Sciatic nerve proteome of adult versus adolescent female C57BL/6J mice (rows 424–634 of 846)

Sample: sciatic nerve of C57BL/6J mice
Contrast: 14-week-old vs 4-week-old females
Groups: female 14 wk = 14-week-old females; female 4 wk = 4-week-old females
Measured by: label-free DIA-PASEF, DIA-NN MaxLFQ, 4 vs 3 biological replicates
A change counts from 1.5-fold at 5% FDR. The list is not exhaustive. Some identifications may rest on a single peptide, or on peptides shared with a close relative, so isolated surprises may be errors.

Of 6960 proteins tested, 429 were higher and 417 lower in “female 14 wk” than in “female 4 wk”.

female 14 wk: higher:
Cmbl [Q8R1G2] — 1.8-fold, 4/4 agree
Sqor [Q9R112] — 1.8-fold, 4/4 agree
Epx [P49290] — 1.8-fold, 4/4 agree
Dusp15 [Q8R4V2] — 1.8-fold, 4/4 agree
Ubl3 [Q9Z2M6] — 1.8-fold, 4/4 agree
Lamb2 [Q61292] — 1.8-fold, 4/4 agree
Fbxo2 [Q80UW2] — 1.8-fold, 4/4 agree
Aldh1a1/Aldh1a2/Aldh1a3/… [P24549] — 1.8-fold, 4/4 agree
Csrp2 [P97314] — 1.8-fold, 4/4 agree
Pros1 [Q08761] — 1.8-fold, 4/4 agree
Krt19 [P19001] — 1.8-fold, 4/4 agree
Igkc [P01837] — 1.8-fold, 4/4 agree
Nap1l5 [Q9JJF0] — 1.8-fold, 4/4 agree
Ptgis [O35074] — 1.8-fold, 4/4 agree
Gbp2 [Q9Z0E6] — 1.8-fold, 4/4 agree
Idnk [Q8R0J8] — 1.7-fold, 4/4 agree
Ephx2 [P34914] — 1.7-fold, 4/4 agree
Calb1/Calb2 [P12658] — 1.7-fold, 4/4 agree
Sik2 [Q8CFH6] — 1.7-fold, 4/4 agree
Abhd14b [Q8VCR7] — 1.7-fold, 4/4 agree
Slc4a3 [P16283] — 1.7-fold, 4/4 agree
Tuba4a [P68368] — 1.7-fold, 4/4 agree
Cbr3 [Q8K354] — 1.7-fold, 4/4 agree
Efnb3 [O35393] — 1.7-fold, 4/4 agree
Ifit1 [Q64282] — 1.7-fold, 4/4 agree
Nol3 [Q9D1X0] — 1.7-fold, 4/4 agree
Bdh2 [Q8JZV9] — 1.7-fold, 4/4 agree
Serpini1 [O35684] — 1.7-fold, 4/4 agree
Rfesd [Q8K2P6] — 1.7-fold, 4/4 agree
Pcbd1 [P61458] — 1.7-fold, 4/4 agree
Igfbp6 [P47880] — 1.7-fold, 4/4 agree
Gm10881 — 1.7-fold, 4/4 agree
Ldhd [Q7TNG8] — 1.7-fold, 4/4 agree
Wdr54 [Q9R0D8] — 1.7-fold, 4/4 agree
Siglec1 [Q62230] — 1.7-fold, 4/4 agree
Anxa3 [O35639] — 1.7-fold, 4/4 agree
Col6a5 [A6H584] — 1.7-fold, 4/4 agree
Col18a1 [P39061] — 1.7-fold, 4/4 agree
Serpinb1b [Q8VHP7] — 1.7-fold, 4/4 agree
Plcd3 [Q8K2J0] — 1.7-fold, 4/4 agree
Sgce [O70258] — 1.7-fold, 4/4 agree
Sh3bgrl2 [Q8BG73] — 1.7-fold, 4/4 agree
Szrd1 [Q6NXN1] — 1.7-fold, 4/4 agree
Mrps36 — 1.7-fold, 4/4 agree
Thbd [P15306] — 1.7-fold, 4/4 agree
Serpina6 [Q06770] — 1.7-fold, 4/4 agree
Sorbs1 [Q62417] — 1.7-fold, 4/4 agree
Gstt3 [Q99L20] — 1.7-fold, 4/4 agree
Sncg [Q9Z0F7] — 1.7-fold, 4/4 agree
Clcn2 [Q9R0A1] — 1.7-fold, 4/4 agree
Slc7a5 [Q9Z127] — 1.7-fold, 4/4 agree
Clvs2 [Q8BG92] — 1.7-fold, 4/4 agree
Fkbp1b [Q9Z2I2] — 1.7-fold, 4/4 agree
Dkk3 [Q9QUN9] — 1.7-fold, 4/4 agree
Gpc6 [Q9R087] — 1.7-fold, 4/4 agree
Dusp8 [O09112] — 1.7-fold, 4/4 agree
Phykpl [Q8R1K4] — 1.7-fold, 4/4 agree
Oscp1 [Q8BHW2] — 1.7-fold, 4/4 agree
Nefm [P08553] — 1.7-fold, 4/4 agree
Pfn2 [Q9JJV2] — 1.7-fold, 4/4 agree
Cmpk2 [Q3U5Q7] — 1.7-fold, 4/4 agree
Tma7 [Q8K003] — 1.7-fold, 4/4 agree
Ca2 [P00920] — 1.7-fold, 4/4 agree
Mpzl2 [O70255] — 1.7-fold, 4/4 agree
Haghl [Q9DB32] — 1.7-fold, 4/4 agree
Cavin2 [Q63918] — 1.7-fold, 4/4 agree
Prdx6 [O08709] — 1.7-fold, 4/4 agree
Flrt2 [Q8BLU0] — 1.7-fold, 4/4 agree
Sod3 [O09164] — 1.7-fold, 4/4 agree
Kcnj13 [P86046] — 1.7-fold, 4/4 agree
Gstm1/Gstm2/Gstm4/… [P10649] — 1.7-fold, 4/4 agree
Bloc1s1 [O55102] — 1.7-fold, 4/4 agree
Csrp1 [P97315] — 1.7-fold, 4/4 agree
Scin [Q60604] — 1.7-fold, 4/4 agree
Serpinb1a [Q9D154] — 1.7-fold, 4/4 agree
Dglucy [Q8BH86] — 1.7-fold, 4/4 agree
Tbca [P48428] — 1.7-fold, 4/4 agree
Gpx1 [P11352] — 1.7-fold, 4/4 agree
Bst2 [Q8R2Q8] — 1.7-fold, 4/4 agree
Ecm1 [Q61508] — 1.7-fold, 4/4 agree
Pnpo [Q91XF0] — 1.7-fold, 4/4 agree
Cstb [Q62426] — 1.7-fold, 4/4 agree
S100a10 [P08207] — 1.6-fold, 4/4 agree
Tap2 [P36371] — 1.6-fold, 4/4 agree
Fgf1 [P61148] — 1.6-fold, 4/4 agree
Vwa1 [Q8R2Z5] — 1.6-fold, 4/4 agree
Lipe [P54310] — 1.6-fold, 4/4 agree
Bcas1 [Q80YN3] — 1.6-fold, 4/4 agree
Oxr1 [Q4KMM3] — 1.6-fold, 4/4 agree
Nefl [P08551] — 1.6-fold, 4/4 agree
Camkk1 [Q8VBY2] — 1.6-fold, 4/4 agree
Dpysl5 [Q9EQF6] — 1.6-fold, 4/4 agree
Abcg2 [Q7TMS5] — 1.6-fold, 4/4 agree
B2m [P01887] — 1.6-fold, 4/4 agree
Cenpv [Q9CXS4] — 1.6-fold, 4/4 agree
Acp1 [Q9D358] — 1.6-fold, 4/4 agree
Tsr2 [Q8C8T8] — 1.6-fold, 4/4 agree
Pdxk [Q8K183] — 1.6-fold, 4/4 agree
F11r [O88792] — 1.6-fold, 4/4 agree
Phyhip/Phyhipl [Q8K0S0] — 1.6-fold, 4/4 agree
Pgm2l1 [Q8CAA7] — 1.6-fold, 4/4 agree
Bcat1 [P24288] — 1.6-fold, 4/4 agree
Abhd5 [Q9DBL9] — 1.6-fold, 4/4 agree
Gpx4 [O70325] — 1.6-fold, 4/4 agree
Gclc [P97494] — 1.6-fold, 4/4 agree

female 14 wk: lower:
H1-5 [P43276] — 1.7-fold, 4/4 agree
Rps23 [P62267] — 1.7-fold, 4/4 agree
Tbc1d23 [Q8K0F1] — 1.7-fold, 4/4 agree
Rgl2 [Q61193] — 1.7-fold, 4/4 agree
Cdk2 [P97377] — 1.7-fold, 4/4 agree
Ldah [Q8BVA5] — 1.7-fold, 4/4 agree
Sparc [P07214] — 1.7-fold, 4/4 agree
Nmt2 [O70311] — 1.7-fold, 4/4 agree
Pycr2 [Q922Q4] — 1.7-fold, 4/4 agree
Aga [Q64191] — 1.7-fold, 4/4 agree
Copb1 [Q9JIF7] — 1.7-fold, 4/4 agree
Eif2s2 [Q99L45] — 1.7-fold, 4/4 agree
Chadl [E9Q7T7] — 1.7-fold, 4/4 agree
Fdps [Q920E5] — 1.7-fold, 4/4 agree
Copz2 [Q9JHH9] — 1.7-fold, 4/4 agree
Shmt1/Shmt2 [P50431] — 1.7-fold, 4/4 agree
Sorcs2 [Q9EPR5] — 1.7-fold, 4/4 agree
Snx7 [Q9CY18] — 1.7-fold, 4/4 agree
Mmgt1 [Q8K273] — 1.7-fold, 4/4 agree
Set [Q9EQU5] — 1.7-fold, 4/4 agree
Txndc12 [Q9CQU0] — 1.7-fold, 4/4 agree
Cpsf7 [Q8BTV2] — 1.7-fold, 4/4 agree
Tmem63b [Q3TWI9] — 1.7-fold, 4/4 agree
Pcbp4 [P57724] — 1.7-fold, 4/4 agree
Golga2 [Q921M4] — 1.7-fold, 4/4 agree
Cdk6 [Q64261] — 1.7-fold, 4/4 agree
Vit [Q8VHI5] — 1.7-fold, 4/4 agree
Ssr4 [Q62186] — 1.7-fold, 4/4 agree
Cdkal1 [Q91WE6] — 1.7-fold, 4/4 agree
Rps25 [P62852] — 1.6-fold, 4/4 agree
Gtf3c4 [Q8BMQ2] — 1.6-fold, 4/4 agree
Cyp2j6 [O54750] — 1.6-fold, 4/4 agree
Syngr2 [O55101] — 1.6-fold, 4/4 agree
Mgll [O35678] — 1.6-fold, 4/4 agree
Lonp2 [Q9DBN5] — 1.6-fold, 4/4 agree
Arl1 [P61211] — 1.6-fold, 4/4 agree
Npc1 [O35604] — 1.6-fold, 4/4 agree
Smpd2 [O70572] — 1.6-fold, 4/4 agree
Caskin2 [Q8VHK1] — 1.6-fold, 4/4 agree
Ldlr [P35951] — 1.6-fold, 4/4 agree
Pex11b [Q9Z210] — 1.6-fold, 4/4 agree
Ncam2 [O35136] — 1.6-fold, 4/4 agree
Acp2 [P24638] — 1.6-fold, 4/4 agree
Nrdc [Q8BHG1] — 1.6-fold, 4/4 agree
Pld3 [O35405] — 1.6-fold, 4/4 agree
Ybx1 [P62960] — 1.6-fold, 4/4 agree
Scarb1 [Q61009] — 1.6-fold, 4/4 agree
Ctnnbl1 [Q9CWL8] — 1.6-fold, 4/4 agree
Gfpt1/Gfpt2 [P47856] — 1.6-fold, 4/4 agree
Nfkbia [Q9Z1E3] — 1.6-fold, 4/4 agree
Rpl12 [P35979] — 1.6-fold, 4/4 agree
Hsd17b12 [O70503] — 1.6-fold, 4/4 agree
Aldh1a3 [Q9JHW9] — 1.6-fold, 4/4 agree
Gcn1 [E9PVA8] — 1.6-fold, 4/4 agree
Dhrs4 [Q99LB2] — 1.6-fold, 4/4 agree
Rps27l [Q6ZWY3] — 1.6-fold, 4/4 agree
Decr2 [Q9WV68] — 1.6-fold, 4/4 agree
Rnf2 [Q9CQJ4] — 1.6-fold, 4/4 agree
Galnt1 [O08912] — 1.6-fold, 4/4 agree
Gorasp1 [Q91X51] — 1.6-fold, 4/4 agree
Igf2r [Q07113] — 1.6-fold, 4/4 agree
Lmf1 [Q3U3R4] — 1.6-fold, 4/4 agree
Rps17 [P63276] — 1.6-fold, 4/4 agree
Rpl11 [Q9CXW4] — 1.6-fold, 4/4 agree
Eef1b [O70251] — 1.6-fold, 4/4 agree
Cdc16 [Q8R349] — 1.6-fold, 4/4 agree
Copz1 [P61924] — 1.6-fold, 4/4 agree
Itpr3 [P70227] — 1.6-fold, 4/4 agree
Ncbp1 [Q3UYV9] — 1.6-fold, 4/4 agree
Ei24 [Q61070] — 1.6-fold, 3/3 agree
Iars1 [Q8BU30] — 1.6-fold, 4/4 agree
Lgmn [O89017] — 1.6-fold, 4/4 agree
Cog1 [Q9Z160] — 1.6-fold, 4/4 agree
Itgb8 [Q0VBD0] — 1.6-fold, 4/4 agree
Hdlbp [Q8VDJ3] — 1.6-fold, 4/4 agree
Acat2 [Q8CAY6] — 1.6-fold, 4/4 agree
Rps29 [P62274] — 1.6-fold, 4/4 agree
Srsf10 [Q9R0U0] — 1.6-fold, 4/4 agree
Tfrc [Q62351] — 1.6-fold, 4/4 agree
Fkbp9 [Q9Z247] — 1.6-fold, 4/4 agree
Gas2l3 [Q3UWW6] — 1.6-fold, 4/4 agree
Rcn1 [Q05186] — 1.6-fold, 4/4 agree
Dpm1 [O70152] — 1.6-fold, 4/4 agree
Cpox [P36552] — 1.6-fold, 4/4 agree
Vangl1 [Q80Z96] — 1.6-fold, 4/4 agree
Mid1ip1 [Q9CQ20] — 1.6-fold, 4/4 agree
Tspan6 [O70401] — 1.6-fold, 4/4 agree
Commd4 [Q9CQ02] — 1.6-fold, 4/4 agree
Retreg1 [Q8VE91] — 1.6-fold, 4/4 agree
Tecr [Q9CY27] — 1.6-fold, 4/4 agree
Tmem245 [B1AZA5] — 1.6-fold, 4/4 agree
Clptm1 [Q8VBZ3] — 1.6-fold, 4/4 agree
Tmed2 [Q9R0Q3] — 1.6-fold, 4/4 agree
Tesk2 [Q8VCT9] — 1.6-fold, 4/4 agree
B4gat1 [Q8BWP8] — 1.6-fold, 4/4 agree
Srp14 [P16254] — 1.6-fold, 4/4 agree
Rcn3 [Q8BH97] — 1.6-fold, 4/4 agree
Wdr18 [Q4VBE8] — 1.6-fold, 4/4 agree
Ext2 [P70428] — 1.6-fold, 4/4 agree
Itih5 [Q8BJD1] — 1.6-fold, 4/4 agree
Zeb2 [Q9R0G7] — 1.6-fold, 4/4 agree
Golga5 [Q9QYE6] — 1.6-fold, 4/4 agree
Pole3 [Q9JKP7] — 1.6-fold, 4/4 agree
Acss2 [Q9QXG4] — 1.6-fold, 4/4 agree
Fuca1 [Q99LJ1] — 1.6-fold, 4/4 agree
Plxnb3 [Q9QY40] — 1.6-fold, 4/4 agree